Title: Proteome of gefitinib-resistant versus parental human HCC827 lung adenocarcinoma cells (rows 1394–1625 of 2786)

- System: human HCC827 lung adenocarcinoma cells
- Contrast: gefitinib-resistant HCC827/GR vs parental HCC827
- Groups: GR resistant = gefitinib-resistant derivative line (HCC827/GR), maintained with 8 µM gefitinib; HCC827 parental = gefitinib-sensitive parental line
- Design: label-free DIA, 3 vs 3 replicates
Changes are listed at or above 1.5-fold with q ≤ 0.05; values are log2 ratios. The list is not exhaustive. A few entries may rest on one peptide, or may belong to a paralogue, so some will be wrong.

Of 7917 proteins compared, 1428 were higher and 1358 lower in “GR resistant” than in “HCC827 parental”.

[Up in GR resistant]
Carbonyl reductase [NADPH] 1 (CBR1): +1.3, 3/3 agree; AKT-interacting protein (AKTIP): +1.3, 3/3 agree; Protein XRP2 (RP2): +1.3, 3/3 agree; BLOC-2 complex member HPS5 (HPS5): +1.3, 3/3 agree; Tripeptidyl-peptidase 1 (TPP1): +1.3, 3/3 agree; Talin-1 (TLN1): +1.3, 3/3 agree; 3-hydroxyisobutyrate dehydrogenase, mitochondrial (HIBADH): +1.3, 3/3 agree; Guanylate kinase (GUK1): +1.3, 3/3 agree; Xaa-Pro dipeptidase (PEPD): +1.3, 3/3 agree; GDH/6PGL endoplasmic bifunctional protein (H6PD): +1.3, 3/3 agree; Solute carrier family 12 member 7 (SLC12A7): +1.3, 3/3 agree; Acyl-CoA dehydrogenase family member 11 (ACAD11): +1.3, 3/3 agree; Phosphoinositide 3-kinase adapter protein 1 (PIK3AP1): +1.3, 3/3 agree; Succinate-semialdehyde dehydrogenase, mitochondrial (ALDH5A1): +1.3, 3/3 agree; Ubiquitin-protein ligase E3C (UBE3C): +1.3, 3/3 agree; Ras-related GTP-binding protein C (RRAGC): +1.3, 3/3 agree.
Aflatoxin B1 aldehyde reductase member 2 (AKR7A2): +1.3, 3/3 agree; Zinc finger protein 329 (ZNF329): +1.3, 2/2 agree; ADP-ribose glycohydrolase MACROD1 (MACROD1): +1.3, 3/3 agree; Solute carrier family 12 member 4 (SLC12A4): +1.3, 3/3 agree; Enoyl-CoA hydratase, mitochondrial (ECHS1): +1.3, 3/3 agree; CCN family member 1 (CCN1): +1.3, 3/3 agree; 7-methylguanosine phosphate-specific 5'-nucleotidase (NT5C3B): +1.3, 3/3 agree; Guanine nucleotide-binding protein G(I)/G(S)/G(O) subunit gamma-5 (GNG5): +1.3, 3/3 agree; Scinderin (SCIN): +1.2, 3/3 agree; Methylcrotonoyl-CoA carboxylase subunit alpha, mitochondrial (MCCC1): +1.2, 3/3 agree; WD repeat-containing protein 81 (WDR81): +1.2, 3/3 agree; Tetraspanin-6 (TSPAN6): +1.2, 3/3 agree; AP2-associated protein kinase 1 (AAK1): +1.2, 3/3 agree; Signal peptide peptidase-like 2B (SPPL2B): +1.2, 3/3 agree; Pleckstrin homology-like domain family B member 2 (PHLDB2): +1.2, 3/3 agree; Zyxin (ZYX): +1.2, 3/3 agree.
Zinc finger protein 629 (ZNF629): +1.2, 3/3 agree; G1/S-specific cyclin-D3 (CCND3): +1.2, 3/3 agree; Radixin (RDX): +1.2, 3/3 agree; KxDL motif-containing protein 1 (KXD1): +1.2, 3/3 agree; KN motif and ankyrin repeat domain-containing protein 1 (KANK1): +1.2, 3/3 agree; Quinone oxidoreductase PIG3 (TP53I3): +1.2, 3/3 agree; 4-trimethylaminobutyraldehyde dehydrogenase (ALDH9A1): +1.2, 3/3 agree; Dedicator of cytokinesis protein 11 (DOCK11): +1.2, 3/3 agree; Zinc finger and BTB domain-containing protein 20 (ZBTB20): +1.2, 3/3 agree; Growth hormone-inducible transmembrane protein (GHITM): +1.2, 3/3 agree; Exocyst complex component 6B (EXOC6B): +1.2, 3/3 agree; Unconventional myosin-Ic (MYO1C): +1.2, 3/3 agree; Aminopeptidase B (RNPEP): +1.2, 3/3 agree; Succinate--CoA ligase [ADP/GDP-forming] subunit alpha, mitochondrial (SUCLG1): +1.2, 3/3 agree; Sorting nexin-30 (SNX30): +1.2, 3/3 agree; C-Maf-inducing protein (CMIP): +1.2, 3/3 agree.
Protein KIBRA (WWC1): +1.2, 3/3 agree; BLOC-1-related complex subunit 8 (BORCS8): +1.2, 3/3 agree; Early endosome antigen 1 (EEA1): +1.2, 3/3 agree; Mitochondrial carrier homolog 2 (MTCH2): +1.2, 3/3 agree; Microtubule-associated protein RP/EB family member 2 (MAPRE2): +1.2, 3/3 agree; NADH-cytochrome b5 reductase 1 (CYB5R1): +1.2, 3/3 agree; Ribosomal protein eS27-like (RPS27L): +1.2, 3/3 agree; Sideroflexin-3 (SFXN3): +1.2, 3/3 agree; Glucose-fructose oxidoreductase domain-containing protein 2 (GFOD2): +1.2, 3/3 agree; Myelin protein zero-like protein 1 (MPZL1): +1.2, 3/3 agree; Intersectin-1 (ITSN1): +1.2, 3/3 agree; Integrin beta-4 (ITGB4): +1.2, 3/3 agree; Ephrin type-B receptor 4 (EPHB4): +1.2, 3/3 agree; Prolyl 4-hydroxylase subunit alpha-1 (P4HA1): +1.2, 3/3 agree; Serpin B6 (SERPINB6): +1.2, 2/2 agree; Ras-related protein Rab-20 (RAB20): +1.2, 3/3 agree.
Oxaloacetate tautomerase FAHD2A, mitochondrial (FAHD2A): +1.2, 3/3 agree; Epoxide hydrolase 1 (EPHX1): +1.2, 3/3 agree; Coronin-7 (CORO7): +1.2, 3/3 agree; Sulfite oxidase, mitochondrial (SUOX): +1.2, 3/3 agree; Lysosome membrane protein 2 (SCARB2): +1.2, 3/3 agree; G-protein coupled receptor-associated protein LMBRD2 (LMBRD2): +1.2, 3/3 agree; Lysosomal acid glucosylceramidase (GBA1): +1.2, 3/3 agree; SH3 domain-binding glutamic acid-rich-like protein 3 (SH3BGRL3): +1.2, 3/3 agree; Ras-related protein Rab-7L1 (RAB29): +1.2, 3/3 agree; Calcium-independent phospholipase A2-gamma (PNPLA8): +1.2, 3/3 agree; Actin-binding LIM protein 1 (ABLIM1): +1.2, 3/3 agree; Spartin (SPART): +1.2, 3/3 agree; Shiftless antiviral inhibitor of ribosomal frameshifting protein (SHFL): +1.2, 3/3 agree; ATP-citrate synthase (ACLY): +1.2, 3/3 agree; Alpha-N-acetylglucosaminidase (NAGLU): +1.2, 3/3 agree; Thioredoxin-dependent peroxide reductase, mitochondrial (PRDX3): +1.2, 3/3 agree.
E3 ubiquitin-protein ligase AMFR (AMFR): +1.2, 3/3 agree; PTB domain-containing engulfment adapter protein 1 (GULP1): +1.2, 3/3 agree; Adenosine 5'-monophosphoramidase HINT1 (HINT1): +1.2, 3/3 agree; Alpha/beta hydrolase domain-containing protein 17B (ABHD17B): +1.2, 3/3 agree; NAD-dependent protein deacetylase sirtuin-3, mitochondrial (SIRT3): +1.2, 3/3 agree; Apolipoprotein L2 (APOL2): +1.2, 3/3 agree; Delta(3,5)-Delta(2,4)-dienoyl-CoA isomerase, mitochondrial (ECH1): +1.2, 3/3 agree; Peptidyl-prolyl cis-trans isomerase NIMA-interacting 4 (PIN4): +1.2, 3/3 agree; V-type proton ATPase catalytic subunit A (ATP6V1A): +1.2, 3/3 agree; Kelch-like protein 36 (KLHL36): +1.2, 3/3 agree; Annexin A11 (ANXA11): +1.2, 3/3 agree; Tensin-3 (TNS3): +1.2, 3/3 agree; Ras-related protein Rab-24 (RAB24): +1.2, 3/3 agree; Neuron navigator 3 (NAV3): +1.1, 3/3 agree; Signal transducer and activator of transcription 3 (STAT3): +1.1, 3/3 agree; Quinone oxidoreductase (CRYZ): +1.1, 3/3 agree.
HCLS1-binding protein 3 (HS1BP3): +1.1, 3/3 agree; Peroxisomal coenzyme A diphosphatase NUDT7 (NUDT7): +1.1, 2/2 agree; Lysosomal protective protein (CTSA): +1.1, 3/3 agree; Signal transducer and activator of transcription 2 (STAT2): +1.1, 3/3 agree; Rap1 GTPase-activating protein 1 (RAP1GAP): +1.1, 3/3 agree; Adenine phosphoribosyltransferase (APRT): +1.1, 3/3 agree; ADP-ribosylation factor-like protein 3 (ARL3): +1.1, 3/3 agree; Dihydrolipoyl dehydrogenase, mitochondrial (DLD): +1.1, 3/3 agree; Saccharopine dehydrogenase-like oxidoreductase (SCCPDH): +1.1, 3/3 agree; Putative hydroxypyruvate isomerase (HYI): +1.1, 3/3 agree; Ethanolamine kinase 1 (ETNK1): +1.1, 3/3 agree; Helicase MOV-10 (MOV10): +1.1, 3/3 agree; Egl nine homolog 1 (EGLN1): +1.1, 3/3 agree; Lysocardiolipin acyltransferase 1 (LCLAT1): +1.1, 3/3 agree; Non-selective voltage-gated ion channel VDAC3 (VDAC3): +1.1, 3/3 agree; Inactive hydroxysteroid dehydrogenase-like protein 1 (HSDL1): +1.1, 3/3 agree.
2-amino-3-ketobutyrate coenzyme A ligase, mitochondrial (GCAT): +1.1, 3/3 agree; P2X purinoceptor 4 (P2RX4): +1.1, 3/3 agree; Lysosomal acid phosphatase (ACP2): +1.1, 3/3 agree; Secernin-1 (SCRN1): +1.1, 3/3 agree.

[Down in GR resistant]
Mitochondrial genome maintenance exonuclease 1 (MGME1): -1.1, 3/3 agree; Kelch-like ECH-associated protein 1 (KEAP1): -1.1, 3/3 agree; Epithelial splicing regulatory protein 2 (ESRP2): -1.1, 3/3 agree; Protein C-mannosyl-transferase DPY19L1 (DPY19L1): -1.1, 3/3 agree; Protein phosphatase EYA3 (EYA3): -1.1, 2/2 agree; NOP protein chaperone 1 (NOPCHAP1): -1.1, 3/3 agree; DNA polymerase epsilon subunit 3 (POLE3): -1.1, 3/3 agree; Zinc finger CCHC domain-containing protein 9 (ZCCHC9): -1.1, 3/3 agree; DNA-directed RNA polymerase I subunit RPA49 (POLR1E): -1.1, 3/3 agree; Histone acetyltransferase type B catalytic subunit (HAT1): -1.1, 3/3 agree; Chromosome transmission fidelity protein 18 homolog (CHTF18): -1.1, 3/3 agree; E3 SUMO-protein ligase NSE2 (NSMCE2): -1.1, 3/3 agree; Nucleolar protein 56 (NOP56): -1.1, 3/3 agree; Argininosuccinate synthase (ASS1): -1.1, 3/3 agree; Inactive C-alpha-formylglycine-generating enzyme 2 (SUMF2): -1.1, 3/3 agree; Man(5)GlcNAc(2)-PP-dolichol translocation protein RFT1 (RFT1): -1.1, 3/3 agree; Dipeptidyl peptidase 9 (DPP9): -1.1, 3/3 agree; Chromobox protein homolog 5 (CBX5): -1.1, 3/3 agree; Protein JTB (JTB): -1.1, 3/3 agree; Ras-related protein Rab-27A (RAB27A): -1.1, 3/3 agree; Helicase SRCAP (SRCAP): -1.1, 3/3 agree; Zinc finger protein 141 (ZNF141): -1.1, 3/3 agree; TATA-binding protein-associated factor 2N (TAF15): -1.1, 3/3 agree; rRNA 2'-O-methyltransferase fibrillarin (FBL): -1.1, 3/3 agree; F-box/WD repeat-containing protein 11 (FBXW11): -1.1, 3/3 agree; Transcription factor Sp1 (SP1): -1.1, 3/3 agree; Ribosomal protein eL22-like (RPL22L1): -1.1, 3/3 agree.
Ergosterol biosynthetic protein 28 homolog (ERG28): -1.1, 3/3 agree; La-related protein 1B (LARP1B): -1.1, 3/3 agree; Survival motor neuron protein (SMN1): -1.1, 3/3 agree; tRNA (cytosine(72)-C(5))-methyltransferase NSUN6 (NSUN6): -1.1, 3/3 agree; Histone-lysine N-methyltransferase EZH2 (EZH2): -1.0, 3/3 agree; Tumor protein D52 (TPD52): -1.0, 3/3 agree; Probable glutathione peroxidase 8 (GPX8): -1.0, 3/3 agree; Prostaglandin reductase 3 (PTGR3): -1.0, 3/3 agree; DDB1- and CUL4-associated factor 13 (DCAF13): -1.0, 3/3 agree; SURP and G-patch domain-containing protein 1 (SUGP1): -1.0, 3/3 agree; Thioredoxin-like protein 1 (TXNL1): -1.0, 3/3 agree; Cystathionine gamma-lyase (CTH): -1.0, 3/3 agree; AN1-type zinc finger protein 6 (ZFAND6): -1.0, 3/3 agree; CD9 antigen (CD9): -1.0, 3/3 agree; Serine/threonine-protein phosphatase 2A 65 kDa regulatory subunit A beta isoform (PPP2R1B): -1.0, 3/3 agree; Eukaryotic translation initiation factor 5 (EIF5): -1.0, 3/3 agree; Ras-related protein Rab-31 (RAB31): -1.0, 3/3 agree; High mobility group protein HMGI-C (HMGA2): -1.0, 3/3 agree; Consortin (CNST): -1.0, 3/3 agree; Sp110 nuclear body protein (SP110): -1.0, 3/3 agree; Protein SREK1IP1 (SREK1IP1): -1.0, 3/3 agree; Myc-associated zinc finger protein (MAZ): -1.0, 3/3 agree; Exosome complex component MTR3 (EXOSC6): -1.0, 3/3 agree; Etoposide-induced protein 2.4 homolog (EI24): -1.0, 3/3 agree; CYFIP-related Rac1 interactor B (CYRIB): -1.0, 3/3 agree; Nucleolar protein 11 (NOL11): -1.0, 3/3 agree; Tetratricopeptide repeat protein 39B (TTC39B): -1.0, 3/3 agree.
Protein misato homolog 1 (MSTO1): -1.0, 3/3 agree; Mesoderm induction early response protein 1 (MIER1): -1.0, 3/3 agree; Integrin alpha-6 (ITGA6): -1.0, 3/3 agree; Histone H1.0 (H1-0): -1.0, 3/3 agree; NF-X1-type zinc finger protein NFXL1 (NFXL1): -1.0, 3/3 agree; ATP-dependent DNA helicase DDX31 (DDX31): -1.0, 3/3 agree; Histone H2A type 1 (H2AC11/H2AC7/H2AC20/…): -1.0, 3/3 agree; Protein SDA1 homolog (SDAD1): -1.0, 3/3 agree; Thiosulfate:glutathione sulfurtransferase (TSTD1): -1.0, 3/3 agree; Heat shock 70 kDa protein 6 (HSPA6): -1.0, 3/3 agree; UPF0688 protein C1orf174 (C1orf174): -1.0, 3/3 agree; RNA-binding protein PNO1 (PNO1): -1.0, 3/3 agree; Gem-associated protein 2 (GEMIN2): -1.0, 3/3 agree; Protein-tyrosine kinase 2-beta (PTK2B): -1.0, 3/3 agree; DNA topoisomerase 3-alpha (TOP3A): -1.0, 3/3 agree; Inverted formin-2 (INF2): -1.0, 3/3 agree; Biorientation of chromosomes in cell division protein 1 (BOD1): -1.0, 3/3 agree; SUN domain-containing ossification factor (SUCO): -1.0, 3/3 agree; Microspherule protein 1 (MCRS1): -1.0, 3/3 agree; Protein FAN (NSMAF): -1.0, 3/3 agree; Small ribosomal subunit protein uS15 (RPS13): -1.0, 3/3 agree; PH-interacting protein (PHIP): -1.0, 3/3 agree; Threonylcarbamoyladenosine tRNA methylthiotransferase (CDKAL1): -1.0, 3/3 agree; tRNA N(3)-cytidine methyltransferase METTL2A (METTL2A): -1.0, 3/3 agree; MAP kinase-activated protein kinase 3 (MAPKAPK3): -1.0, 3/3 agree; OTU domain-containing protein 4 (OTUD4): -1.0, 3/3 agree; Zinc finger protein 217 (ZNF217): -1.0, 3/3 agree.
Nucleolar RNA helicase 2 (DDX21): -1.0, 3/3 agree; Histone lysine demethylase PHF8 (PHF8): -1.0, 3/3 agree; NHP2-like protein 1 (SNU13): -1.0, 3/3 agree; Pericentriolar material 1 protein (PCM1): -1.0, 3/3 agree; Protein S100-A13 (S100A13): -1.0, 3/3 agree; Kinesin light chain 1 (KLC1): -1.0, 3/3 agree; Ubiquitin-associated protein 2 (UBAP2): -1.0, 3/3 agree; Na(+)/H(+) exchange regulatory cofactor NHE-RF2 (NHERF2): -1.0, 3/3 agree; SRSF protein kinase 1 (SRPK1): -1.0, 3/3 agree; Histone H3-7 (H3-7): -1.0, 3/3 agree; Dolichyl-diphosphooligosaccharide--protein glycosyltransferase subunit KCP2 (KRTCAP2): -1.0, 3/3 agree; Guanine nucleotide-binding protein subunit beta-like protein 1 (GNB1L): -1.0, 3/3 agree; Replication termination factor 2 (RTF2): -1.0, 3/3 agree; Ribosomal RNA small subunit methyltransferase NEP1 (EMG1): -1.0, 3/3 agree; Complement decay-accelerating factor (CD55): -1.0, 3/3 agree; Kanadaptin (SLC4A1AP): -1.0, 3/3 agree; N-alpha-acetyltransferase 50 (NAA50): -1.0, 3/3 agree; Nesprin-1 (SYNE1): -1.0, 3/3 agree; LYR motif-containing protein 2 (LYRM2): -1.0, 3/3 agree; Protein zwilch homolog (ZWILCH): -1.0, 3/3 agree; Treacle protein (TCOF1): -1.0, 3/3 agree; DnaJ homolog subfamily B member 1 (DNAJB1): -1.0, 3/3 agree; Nucleolar MIF4G domain-containing protein 1 (NOM1): -1.0, 3/3 agree; Chromatin accessibility complex protein 1 (CHRAC1): -1.0, 3/3 agree; E3 ubiquitin-protein ligase HUWE1 (HUWE1): -1.0, 3/3 agree; H/ACA ribonucleoprotein complex non-core subunit NAF1 (NAF1): -1.0, 3/3 agree; TRAF-type zinc finger domain-containing protein 1 (TRAFD1): -1.0, 3/3 agree.
Rho GTPase-activating protein 10 (ARHGAP10): -1.0, 3/3 agree; Protein arginine N-methyltransferase 3 (PRMT3): -0.9, 3/3 agree; Lysine-specific demethylase 2A (KDM2A): -0.9, 3/3 agree; U3 small nucleolar RNA-associated protein 6 homolog (UTP6): -0.9, 3/3 agree; Protein phosphatase 1 regulatory subunit 14C (PPP1R14C): -0.9, 3/3 agree; PMS1 protein homolog 1 (PMS1): -0.9, 3/3 agree; ETS-related transcription factor Elf-3 (ELF3): -0.9, 3/3 agree; Lamin-B1 (LMNB1): -0.9, 3/3 agree.